## Rattus norvegicus Tubb3 (Tubulin beta-3 chain) [Q4QRB4]

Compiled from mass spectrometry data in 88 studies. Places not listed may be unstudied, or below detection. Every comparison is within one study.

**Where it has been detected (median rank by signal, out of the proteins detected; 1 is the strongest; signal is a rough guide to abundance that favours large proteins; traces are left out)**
- INS-1E cells  #3 of 10000 (1 study)
- spinal cord  #10 of 6200 (3 studies, 5 to 120)
- cortical neurons  #14 of 3300 (2 studies, 1 to 28)
- spinal dorsal horn  #13 of 1700 (1 study)
- cerebellar white matter  #26 of 4900 (1 study)
- INS-1 832/13 cells  #22 of 3200 (1 study)
- neocortex  #29 of 3300 (1 study)
- brain  #30 of 3200 (9 studies, middle half 17 to 46)
- medial amygdala  #42 of 4500 (1 study)
- cerebellum molecular layer  #51 of 5100 (1 study)
- visual cortex  #32 of 1900 (1 study)
- cerebral cortex  #54 of 3900 (1 study)
- hippocampus  #58 of 3800 (10 studies, middle half 28 to 140)
- frontal cortex  #80 of 5800 (2 studies, 48 to 110)
- nucleus accumbens  #88 of 5900 (2 studies, 83 to 92)
- trigeminal ganglion  #83 of 4800 (1 study)
- medial prefrontal cortex  #100 of 4500 (1 study)
- testis  #85 of 3000 (4 studies, 28 to 140)
- bone marrow mesenchymal stromal cells  #130 of 7300 (1 study)
- cultured neuronal cells  #160 of 6300 (1 study)
- lateral septum  #130 of 3800 (1 study)
- muscle  #83 of 1400 (1 study)
- neurointermediate lobe of pituitary  #260 of 7400 (2 studies, 240 to 280)
- PC12 cells  #210 of 3600 (3 studies, 35 to 210)
- Sertoli cells  #280 of 4400 (1 study)
- lung  #360 of 5100 (3 studies, 64 to 580)
- spermatocytes  #360 of 4300 (1 study)
- cochlea  #250 of 2000 (1 study)
- retina  #130 of 520 (2 studies, 120 to 140)
- INS-1 cells  #500 of 5000 (1 study)
- kidney  #630 of 4000 (6 studies, 280 to 1200)
- ependymal cells  #360 of 1100 (1 study)
- NR8383 cells  #650 of 3700 (2 studies, 530 to 780)
- spermatids  #710 of 4200 (1 study)
- skeletal muscle  #660 of 2600 (2 studies, 530 to 780)
- cardiac fibroblasts  #740 of 2800 (1 study)
- cardiomyocytes  #930 of 3500 (4 studies, 690 to 1900)
- liver  #770 of 2400 (5 studies, 250 to 1000)
- C6 cells  #650 of 1300 (1 study)
- spleen  #960 of 2600 (1 study)
- ovary  #940 of 2400 (1 study)
- NR8383 macrophages  #810 of 1300 (1 study)
- cardiomyocyte-neuron co-culture  #1100 of 2500 (1 study)
- oligodendrocyte precursor cells  #1400 of 3400 (1 study)
- left atrium  #1900 of 5600 (1 study)
- right atrium  #2000 of 5700 (1 study)
- submandibular gland  #1900 of 4700 (1 study)
- colon  #1200 of 1800 (1 study)
- right ventricle  #2100 of 5300 (1 study)
- heart left ventricle  #1900 of 3900 (1 study)
- heart primordium  #2800 of 7200 (1 study)
- left ventricle  #2600 of 5400 (1 study)
- heart  #2700 of 4500 (6 studies, 310 to 4600)

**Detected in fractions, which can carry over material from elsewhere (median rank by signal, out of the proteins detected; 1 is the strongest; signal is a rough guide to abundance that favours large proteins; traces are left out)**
- INS-1E cells, cytoplasm  #6 of 6800 (1 study)
- INS-1E cells, nucleus  #8 of 9300 (1 study)
- INS-1E cells, membranes  #16 of 9300 (1 study)
- cultured neurons, membranes  #15 of 2300 (1 study)
- hippocampus, synaptosomes  #44 of 2100 (1 study)
- liver, microsomes  #110 of 5400 (1 study)
- spermatids, manchette  #75 of 1700 (1 study)
- striatum, membranes  #100 of 2400 (1 study)
- hippocampus, synaptoneurosomes  #130 of 3800 (1 study)
- frontal cortex, synaptosomes  #210 of 6700 (1 study)
- prefrontal cortex, synaptosomes  #130 of 1800 (1 study)
- prefrontal cortex, non-synaptic mitochondria  #120 of 960 (1 study)
- cultured neuronal cells, culture medium  #210 of 2900 (1 study)
- brain, synaptic vesicles  #250 of 3200 (1 study)
- PC12 cells, culture medium  #260 of 1600 (2 studies, 220 to 300)
- prefrontal cortex, synaptosol  #240 of 850 (1 study)
- prefrontal cortex, cytosol  #300 of 1200 (2 studies)

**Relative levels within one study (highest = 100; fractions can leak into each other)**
- brain 100, testis 21, lung 3, skeletal muscle 2, down to liver 1
- testis 100, lung 29, kidney 22, skeletal muscle 19
- brain 100, testis 31, kidney 13, liver 7
- fractions of INS-1E cells: cytoplasm 100, nucleus 57, whole 40, membranes 13

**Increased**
- 6 days of differentiation vs undifferentiated [primary oligodendrocyte precursor cells from neonatal rat cortex, differentiated in culture]: 2.6x (n=2)
- ATG5 knockout vs wild type [rat PC12 cells (total cell lysate)]: 2.1x (n=3)

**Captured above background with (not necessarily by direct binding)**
- Tent5a wild-type pull-down vs uninduced control pull-down [anti-HA pull-downs from rat INS-1E cells]: quantified only in Tent5a WT (n=4)
- catalytically inactive Tent5a M1 pull-down vs uninduced control pull-down [anti-HA pull-downs from rat INS-1E cells]: quantified only in Tent5a M1 (n=4)

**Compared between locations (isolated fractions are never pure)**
- synaptic vesicle fraction vs synaptosome fraction [Rattus norvegicus brain]: 28x lower (n=3)
- brain vs liver [Rattus norvegicus]: 14x higher (n=3)
- cytoplasm vs total lysate [Rattus norvegicus INS-1E cells]: 2x higher (n=3)
- membrane fraction vs total lysate [Rattus norvegicus INS-1E cells]: 3.6x lower (n=3)
- kidney vs lung [Rattus norvegicus]: 2.9x lower (n=8, technical repeats)
- kidney vs liver [Rattus norvegicus]: 1.8x higher (n=3)
- liver vs brain [Rattus norvegicus]: 140x lower (n=8, technical repeats)
- testis vs liver, both fresh frozen [Rattus norvegicus]: 4.7x higher (n=4)
- testis vs kidney [Rattus norvegicus]: 4.6x higher (n=4)
- testis vs liver [Rattus norvegicus]: 3.7x higher (n=3)